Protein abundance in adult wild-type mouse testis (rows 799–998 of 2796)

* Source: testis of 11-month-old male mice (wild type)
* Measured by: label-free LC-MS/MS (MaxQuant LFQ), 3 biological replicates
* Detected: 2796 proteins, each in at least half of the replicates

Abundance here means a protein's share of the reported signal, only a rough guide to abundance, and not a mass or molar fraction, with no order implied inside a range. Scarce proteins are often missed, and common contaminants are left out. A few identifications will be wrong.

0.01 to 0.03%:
ATP-binding cassette sub-family D member 3 (Abcd3); 3-ketoacyl-CoA thiolase A, peroxisomal (Acaa1a); Acetyl-CoA acetyltransferase, cytosolic (Acat2); Cytoplasmic aconitate hydratase (Aco1); Low molecular weight phosphotyrosine protein phosphatase (Acp1); Adenosine kinase (Adk); ATPase family gene 2 protein homolog A (Afg2a); Apoptosis-inducing factor 1, mitochondrial (Aifm1); Aminoacyl tRNA synthase complex-interacting multifunctional protein 1 (Aimp1); Estradiol 17 beta-dehydrogenase 5 (Akr1c6/Akr1c21/Akr1c18); Aldehyde dehydrogenase, cytosolic 1 (Aldh1a7); Probable inactive allantoicase (Allc); THO complex subunit 4 (Alyref/Alyref2); Acidic leucine-rich nuclear phosphoprotein 32 family member A (Anp32a); Annexin A3 (Anxa3); Annexin A4 (Anxa4); Apoptosis inhibitor 5 (Api5); Coatomer subunit delta (Arcn1); ADP-ribosylation factor 4 (Arf4); ADP-ribosylation factor-like protein 6-interacting protein 1 (Arl6ip1); Acid ceramidase (Asah1); Ankyrin repeat and SOCS box protein 9 (Asb9); Atlastin-3 (Atl3); Plasma membrane calcium-transporting ATPase 4 (Atp2b4); ATP synthase F(1) complex subunit delta, mitochondrial (Atp5f1d); ATP synthase peripheral stalk subunit F6, mitochondrial (Atp5pf); Biliverdin reductase A (Blvra); Flavin reductase (NADPH) (Blvrb); 3'(2'),5'-bisphosphate nucleotidase 1 (Bpnt1).
Transcription factor BTF3 homolog 4 (Btf3l4); Mitotic checkpoint protein BUB3 (Bub3); Carbonic anhydrase 2 (Ca2); Calreticulin-3 (Calr3); Caveolae-associated protein 1 (Cavin1); Chromobox protein homolog 3 (Cbx3); Cell cycle and apoptosis regulator protein 2 (Ccar2); Hsp90 co-chaperone Cdc37 (Cdc37); Centrosomal protein of 72 kDa (Cep72); Cingulin (Cgn); CDGSH iron-sulfur domain-containing protein 1 (Cisd1); Creatine kinase B-type (Ckb); UMP-CMP kinase (Cmpk1); CCHC-type zinc finger nucleic acid binding protein (Cnbp); Collagen alpha-2(VI) chain (Col6a2); Collagen alpha-5(VI) chain (Col6a5); COP9 signalosome complex subunit 3 (Cops3); Coronin-1B (Coro1b); Coactosin-like protein (Cotl1); Cytochrome c oxidase subunit 5B, mitochondrial (Cox5b); Carboxypeptidase Q (Cpq); Protein disulfide isomerase Creld2 (Creld2); Beta/gamma crystallin domain-containing protein 3 (Crybg3); Quinone oxidoreductase (Cryz); Cullin-5 (Cul5); Cytochrome b5 type B (Cyb5b); Cytochrome c, somatic (Cycs); CXXC motif containing zinc binding protein (Czib); DnaJ homolog subfamily B member 11 (Dnajb11).
DnaJ homolog subfamily C member 3 (Dnajc3); DnaJ homolog subfamily C member 7 (Dnajc7); Dynamin-1-like protein (Dnm1l); Dynamin-2 (Dnm2); Dipeptidase 1 (Dpep1); Cytoplasmic dynein 1 light intermediate chain 2 (Dync1li2); Eukaryotic translation initiation factor 2 subunit 2 (Eif2s2); Eukaryotic translation initiation factor 3 subunit E (Eif3e); Eukaryotic translation initiation factor 3 subunit M (Eif3m); Eukaryotic translation initiation factor 6 (Eif6); Elongin-C (Eloc); Epidermal growth factor receptor substrate 15 (Eps15); ERO1-like protein beta (Ero1b); Espin (Espn); Electron transfer flavoprotein-ubiquinone oxidoreductase, mitochondrial (Etfdh); Coagulation factor XIII A chain (F13a1); FAS-associated factor 2 (Faf2); Adrenodoxin, mitochondrial (Fdx1); Fibrinogen alpha chain (Fga); Fibrinogen beta chain (Fgb); Fibrinogen gamma chain (Fgg); Four and a half LIM domains protein 1 (Fhl1); Peptidyl-prolyl cis-trans isomerase FKBP3 (Fkbp3); Far upstream element-binding protein 1 (Fubp1); Glucose-6-phosphate 1-dehydrogenase X (G6pdx); Trifunctional purine biosynthetic protein adenosine-3 (Gart); Glutamine amidotransferase-like class 1 domain-containing protein 3, mitochondrial (Gatd3); ATPase GET3 (Get3); ARF GTPase-activating protein GIT1 (Git1).
G kinase-anchoring protein 1 (Gkap1); Lactoylglutathione lyase (Glo1); Aspartate aminotransferase, cytoplasmic (Got1); Glutathione reductase, mitochondrial (Gsr); Histone H1t (H1-6); Vigilin (Hdlbp); Probable E3 ubiquitin-protein ligase HERC4 (Herc4); 3-hydroxyisobutyrate dehydrogenase, mitochondrial (Hibadh); Heterogeneous nuclear ribonucleoprotein A1 (Hnrnpa1); Heterogeneous nuclear ribonucleoprotein D-like (Hnrnpdl); Heterogeneous nuclear ribonucleoprotein U-like protein 2 (Hnrnpul2); 17-beta-hydroxysteroid dehydrogenase type 3 (Hsd17b3); Intraflagellar transport protein 122 homolog (Ift122); Ig gamma-1 chain C region secreted form (Ighg1); Importin-4 (Ipo4); Kinesin-1 heavy chain (Kif5b); LIM and SH3 domain protein 1 (Lasp1); Plastin-2 (Lcp1); Protein ERGIC-53 (Lman1); Protein mago nashi homolog 2 (Magohb/Magoh); Mitogen-activated protein kinase 3 (Mapk3); Myristoylated alanine-rich C-kinase substrate (Marcks); MARCKS-related protein (Marcksl1); S-adenosylmethionine synthase isoform type-2 (Mat2a); Malectin (Mlec); Macrophage mannose receptor 1 (Mrc1); Cytochrome c oxidase subunit 2 (Mtco2); Unconventional myosin-VIIa (Myo7a); Nicotinamide phosphoribosyltransferase (Nampt).
NAD(P)H-hydrate epimerase (Naxe); Nuclear cap-binding protein subunit 1 (Ncbp1); NADH dehydrogenase [ubiquinone] 1 alpha subcomplex subunit 10, mitochondrial (Ndufa10); NADH dehydrogenase [ubiquinone] 1 beta subcomplex subunit 10 (Ndufb10); NADH dehydrogenase [ubiquinone] flavoprotein 1, mitochondrial (Ndufv1); Peptide-N(4)-(N-acetyl-beta-glucosaminyl)asparagine amidase (Ngly1); Normal mucosa of esophagus-specific gene 1 protein (Nmes1); Puromycin-sensitive aminopeptidase (Npepps); 5'(3')-deoxyribonucleotidase, cytosolic type (Nt5c); Nuclear pore complex protein Nup93 (Nup93); Bifunctional phosphoribosylaminoimidazole carboxylase/phosphoribosylaminoimidazole succinocarboxamide synthetase (Paics); Propionyl-CoA carboxylase alpha chain, mitochondrial (Pcca); Protein-L-isoaspartate(D-aspartate) O-methyltransferase (Pcmt1); Programmed cell death protein 4 (Pdcd4); Phosducin-like protein 2 (Pdcl2); Pyridoxal-dependent decarboxylase domain-containing protein 1 (Pdxdc1); Astrocytic phosphoprotein PEA-15 (Pea15); Phosphoribosylformylglycinamidine synthase (Pfas); ATP-dependent 6-phosphofructokinase, muscle type (Pfkm); Piwi-like protein 2 (Piwil2); 5'-3' exonuclease PLD3 (Pld3); Mitochondrial-processing peptidase subunit alpha (Pmpca); NADPH--cytochrome P450 reductase (Por); Protein phosphatase 1B (Ppm1b); Serine/threonine-protein phosphatase 2A 65 kDa regulatory subunit A beta isoform (Ppp2r1b); Protein arginine N-methyltransferase 1 (Prmt1); Protein arginine N-methyltransferase 5 (Prmt5); Phosphoserine aminotransferase (Psat1); Proteasome subunit beta type-3 (Psmb3).
26S proteasome non-ATPase regulatory subunit 9 (Psmd9); Proteasome activator complex subunit 2 (Psme2); Prostaglandin reductase-3 (Ptgr3); Ester hydrolase C11orf54 homolog (Q91V76); Ras-related protein Rab-5C (Rab5c); Ras-related C3 botulinum toxin substrate 1 (Rac1/Rac3); RNA-binding protein 8A (Rbm8a); Retinol dehydrogenase 11 (Rdh11); Large ribosomal subunit protein eL19 (Rpl19); Large ribosomal subunit protein uL24 (Rpl26); Large ribosomal subunit protein uL15 (Rpl27a); Large ribosomal subunit protein uL2 (Rpl8); Small ribosomal subunit protein uS17 (Rps11); Small ribosomal subunit protein uS8 (Rps15a); Small ribosomal subunit protein eS25 (Rps25); Small ribosomal subunit protein uS7 (Rps5); Ribosome-binding protein 1 (Rrbp1); Protein S100-A6 (S100a6); Scaffold attachment factor B1 (Safb); Sterol carrier protein 2 (Scp2); Retinoid-inducible serine carboxypeptidase (Scpep1); 45 kDa calcium-binding protein (Sdf4); Protein transport protein Sec31A (Sec31a); Selenide, water dikinase 2 (Sephs2); SERPINE1 mRNA-binding protein 1 (Serbp1); Splicing factor 3A subunit 1 (Sf3a1); 14-3-3 protein sigma (Sfn); Endophilin-B1 (Sh3glb1); Small nuclear ribonucleoprotein Sm D3 (Snrpd3).
Sperm equatorial segment protein 1 (Spesp1); Serrate RNA effector molecule homolog (Srrt); Serine/arginine-rich splicing factor 6 (Srsf6); Dolichyl-diphosphooligosaccharide--protein glycosyltransferase subunit STT3A (Stt3a); Transcription elongation factor SPT5 (Supt5h); Tubulin-folding cofactor B (Tbcb); Transducin beta-like protein 2 (Tbl2); Tudor domain-containing protein 7 (Tdrd7); Tektin-5 (Tekt5); Protein-glutamine gamma-glutamyltransferase 2 (Tgm2); Transmembrane emp24 domain-containing protein 10 (Tmed10); Transmembrane emp24 domain-containing protein 2 (Tmed2); Torsin-1A-interacting protein 1 (Tor1aip1); Tubulin--tyrosine ligase-like protein 12 (Ttll12); Splicing factor U2AF 65 kDa subunit (U2af2); UBX domain-containing protein 1 (Ubxn1); UTP--glucose-1-phosphate uridylyltransferase (Ugp2); Cytochrome b-c1 complex subunit 8 (Uqcrq); General vesicular transport factor p115 (Uso1); Ubiquitin carboxyl-terminal hydrolase 14 (Usp14); Ubiquitin carboxyl-terminal hydrolase 47 (Usp47); Vesicle-associated membrane protein 3 (Vamp3/Vamp2); Vascular cell adhesion protein 1 (Vcam1); Vacuolar protein sorting-associated protein 26A (Vps26a); Tyrosine--tRNA ligase, cytoplasmic (Yars1); Synaptobrevin homolog YKT6 (Ykt6).